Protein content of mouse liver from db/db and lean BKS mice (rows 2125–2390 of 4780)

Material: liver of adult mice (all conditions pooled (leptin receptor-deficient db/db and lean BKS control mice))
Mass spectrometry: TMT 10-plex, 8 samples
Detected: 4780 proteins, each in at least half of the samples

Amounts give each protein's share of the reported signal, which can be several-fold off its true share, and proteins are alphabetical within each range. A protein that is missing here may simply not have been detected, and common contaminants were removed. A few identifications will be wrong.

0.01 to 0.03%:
Abcb8; Abhd11; Abhd16a; Acp1; Agt; Ak4; Akap8; Akt1; Alg5; Als2; Ap3b1; Ap3s1; Apoa5; Arfgap3; Arhgap5; Arhgdib; Arl8b.
Arpc4; Arsb; Atp5me; Atp5mj; Atp6v1h; Baz1b; Bpgm; Brox; Btf3l4; C2cd2; Cavin1; Ccdc22; Cdc42; Cdc73; Cdk11b; Cfi; Ciapin1.
Cisd2; Ckb; Cmtr1; Cnpy2; Cog7; Colgalt1; Commd10; Commd3; Cops6; Cops7a; Coq3; Coq4; Cox7c; Crip2; Crkl; Cryl1; Csnk2b.
Ctsf; Cyp17a1; Cyp2b10; Daam1; Dag1; Daglb; Ddx39a; Dgat1; Dhcr24; Dip2b; Dis3l2; Dnajb4; Dpm1; Dpp9; Drg2; Dync1i2; Dysf.
Ece1; Eif1ax; Eif1b/Eif1; Eif2b4; Eif4h; Endog; Epn1; Esyt1; Evi5; Ezr; F5; Fcgrt; Fcsk; Fdx1; Fhl1; Fkbp15; Flot1.
Fmo4; Fnta; G3bp2; Ganc; Gch1; Gfus; Gm2a; Gmfg; Gng12; Gpld1; Hacd3; Herc4; Hint2; Hnf4a/Hnf4g; Hras; Hsd17b6; Ifit1.
Inpp5b; Inpp5f; Ipo4; Itgb3; Itm2b; Klhdc7a; Krt7; Lims1; Lin7c; Lnpk; Lrrfip2; Map2k3; Mcts1; Mecp2; Mix23; Mmab; Mocs2.
Mri1; Mrpl12; Mrpl13; Mrpl16; Mrpl58; Mrps35; Mtm1; Mtmr10; Mtnd5; Mycbp; Myl9; Naa16; Naca; Nars2; Naxe; Ncoa5; Ndufa3.
Ndufb11; Nek7; Nemf; Nid1; Nif3l1; Npc1; Nqo2; Nt5dc3; Nufip2; Nup107; Nup155; Optn; Osbpl1a; Osbpl9; Otud6b; Palmd; Parp12.
Parp4; Pbld1; Pdap1; Pdk2; Pfdn6; Pgap1; Phka2; Picalm; Pik3r1; Pls1; Plscr1; Pm20d1; Pnpo; Ppp1r12a; Ppp1r21; Prepl; Prkra.
Prp4k; Prpf4; Prrc1; Pspc1; Ptk2; Ptpa; Ptrh2; Pygm; Rab3gap1; Rab3gap2; Rbbp9; Rcn2; Rheb; Rhog; Rhot2; Rpa1; Rpl15.
Rpl34; Rpl35a; Rplp2; Rps21; Rps23; Rsu1; Rtn4; Rwdd1; Sat2; Scarb1; Sco1; Scyl2; Sec16b; Septin10; Septin9; Serpina10; Serpina1b.
Sfxn5; Sgk2; Sh3bgrl; Shc1; Sirt3; Sirt5; Slc22a1; Slc25a16; Slc25a23; Smap2; Smarcc2; Smpd2; Snf8; Snrpb2; Snw1; Snx18; Srrm2.
Srsf2; Ssrp1; Stk4; Stom; Sts; Stx12; Stx4; Susd2; Syne1; Tbca; Tbce; Them4; Tlcd4; Tm7sf2; Tmem135; Tmlhe; Tmx1.
Tns2; Tollip; Tomm40; Tor1aip2; Tpm2; Tpp1; Trappc3; Trip12; Tsfm; Ttc7a; Tuba1b; Tubb2a/Tubb2b; U2surp; Uba5; Ublcp1; Ubr1; Ubtf.
Ufd1; Uqcc3; Usp15; Vps25; Wdr12; Wrnip1; Xpnpep3; Xrcc5; Ylpm1; Zmpste24; Zw10.